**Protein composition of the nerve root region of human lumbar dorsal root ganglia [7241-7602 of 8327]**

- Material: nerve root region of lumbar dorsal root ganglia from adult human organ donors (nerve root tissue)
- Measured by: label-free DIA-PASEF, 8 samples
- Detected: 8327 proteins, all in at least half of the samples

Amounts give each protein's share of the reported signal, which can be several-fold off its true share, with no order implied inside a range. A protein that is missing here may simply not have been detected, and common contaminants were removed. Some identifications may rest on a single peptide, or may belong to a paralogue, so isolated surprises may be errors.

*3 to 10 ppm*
ABHD17B; ACOT11; ACSBG1; ACTR8; ADGRA2; ADGRG1; ADGRG2; AHDC1; ANAPC2; ANGPTL4; ANKIB1; ANKZF1; ANO8.
ANXA2P2; AP5M1; ARG1; ARHGAP15; ARHGEF3; ARL13B; ARNT; ASTN2; ATF7; ATG4C; ATP9B; B3GALT6; B3GNT2.
BANP; BBS4; BDKRB2; BIN2; BNIP2; BRD9; BRMS1L; C12orf4; C1GALT1C1; C1orf174; C6orf120; C9orf72; CABLES1.
CANT1; CARMIL2; CASP6; CCDC102A; CCDC61; CCIN; CCL14; CDK12; CDK5RAP1; CDKN2D; CEBPD; CELSR2; CEP97.
CERS4; CETN3; CHCHD1; CHP2; CHPF; CILP2; CLCN4; CLN6; CNK3/IPCEF1; CNNM2; CNOT6L; CROT; CRTC2.
CRTC3; CTNND2; CTRB1; CTU1; CXXC1; CYB561; CYP4F11; DAB1; DBR1; DCP1A; DDX28; DEPDC5; DICER1.
DLC1; DMAC2; DNAJC12; DOK3; DUS2; DUS3L; EDNRB; EFS; EIF1AD; ELAPOR2; ENTPD3; EPB41L4B; EPN3.
ERAL1; ERF; FAM107B; FAM171A2; FBXL15; FBXO30; FBXO9; FETUB; FHIP1B; FHOD3; FLCN; FNBP4; FOXC1.
FRA10AC1; GALNT16; GAREM1; GAS2L1; GCHFR; GNG3; GNPNAT1; GPAM; GPATCH8; GPC3; GPRC5C; GRTP1; GTF2E1.
GTF2H1; GTF2H2; GTPBP10; GUCY1A1; HDAC4; HELZ; HMCES; HOMER2; ICMT; IFI44L; IFRD1; IFT57; IFT74.
IGHMBP2; IGLV3-9; IGLV6-57; IKZF1; INPP5B; INTS14; INTS5; IQSEC2; IRAG1; ITFG2; JUNB; KCNAB1; KCNJ10.
KHK; KIAA1210; KIAA2013; KLF13; KLHL26; KPTN; LAD1; LENG8; LHFPL2; LILRB5; LPIN2; LRIG1; LRMDA.
LRRC14; LRRN1; LRRTM4; LURAP1; LYRM7; LYSMD3; MAF1; MAP9; MAPKAPK3; MAPKBP1; MASP1; MCRS1; MED22.
MED4; MICU2; MKLN1; MLH1; MMP15; MMP8; MMRN1; MMTAG2; MPEG1; MPHOSPH10; MRGPRE; MRM1; MRPL51.
MRPS12; MTFP1; MTNAP1; MXRA5; MYBPC1; MYOZ1; NAA80; NAALADL1; NADK; NAT8L; NDUFA4L2; NEK3; NKAP.
NLRC4; NOC4L; NOP9; NPL; NRN1; NRXN3; NSD3; NSUN5; NUDT15; OARD1; OAS1; OBSL1; OGFOD1.
ORC4; OTC; PABIR2; PARD6G; PAXIP1; PCDHB3; PCDHGC5; PCMTD2; PCSK1N; PDCD2L; PDE11A; PDE4D; PET100.
PEX13; PHAX; PIK3AP1; PIK3CG; PIK3IP1; PIK3R2; PILRA; PJA1; PLA2G6; PLEKHH3; PLOD2; PLXNA3; PNPLA4.
POLI; POLR1E; POLR1G; POM121C; POMT1; PPFIA2; PPT2; PRG2; PRORP; PROSER2; PRPF40B; PRR14L; PRRC2B.
PSD3; PSMG3; PTS; RAB9B; RAI1; RB1; RBFOX2; RBL2; RBM19; RCE1; RERG; RGMA; RGS12.
RGS19; RGS7; RHAG; RHCE; RIOK1; RIOK2; RIOX1; RNASEH2A; RNF121; RNF130; RNF146; RNF2; RXRA.
SCAPER; SCG2; SCN11A; SELP; SEMA3C; SENP1; SEPHS2; SEZ6L2; SFRP2; SHPRH; SLC15A3; SLC25A17; SLC25A21.
SLC2A6; SLC47A1; SLC49A4; SLIT3; SMARCAL1; SMARCD3; SMG1; SMG5; SMIM4; SNIP1; SNRK; SP3; SPATA5L1.
SPI1; SPTLC3; SSH1; STEEP1; STON2; SV2A; SVEP1; SYF2; SYT7; SZT2; TAB3; TADA3; TAF6.
TAMALIN; TARBP2; TBC1D20; TBP; TCF20; TDRD3; TDRP; TEFM; TERF1; THAP11; THEM4; TMEM132B; TMEM41B.
TMEM63C; TMUB2; TNIK; TNK2; TRIM24; TRIM72; TRIT1; TRMT11; TTC33; TTC7A; TTC9C; TWSG1; TXNDC15.
UBAC2; UBE2J1; UNC13D; URB2; USP3; USP34; UTP25; UTP6; WDFY4; WDR19; WNT5B; XPA; YPEL5.
ZC3H7A; ZEB1; ZER1; ZFAND5; ZFYVE9; ZHX3; ZMYM2; ZNF143; ZNF66; ZNF830; ZSCAN18.